**Mus musculus Zfp971 (Zinc finger protein 971)**

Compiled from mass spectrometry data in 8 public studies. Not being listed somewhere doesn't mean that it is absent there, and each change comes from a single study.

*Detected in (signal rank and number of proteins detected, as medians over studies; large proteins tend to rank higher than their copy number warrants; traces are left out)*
  IMG microglial cells	#2900 of 7700 (2 studies, 2100 to 3700)
  blood myeloid cells	#3100 of 6000 (1 study)
  bone marrow inflammatory monocytes	#3300 of 6700 (1 study)
  hepatoma cells	#4900 of 8600 (1 study)
  blood progenitor cells	#5600 of 8300 (1 study)

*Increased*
  TLR9 ligand added vs none, in wild-type B cells stimulated with anti-IgM and anti-CD40 [splenic CD23+ B cells from mice, purified and stimulated in vitro]: 1.5× (n=4)
  TLR9 ligand added vs none, in Rock1 knockout B cells stimulated with anti-IgM and anti-CD40 [splenic CD23+ B cells from mice, purified and stimulated in vitro]: 1.5× (n=4)

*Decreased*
  Elp3 knockout vs control, both with 50 nM rapamycin [mouse EPP2 pancreatic cancer cells with doxycycline-induced Cas9]: 1.5× (n=5)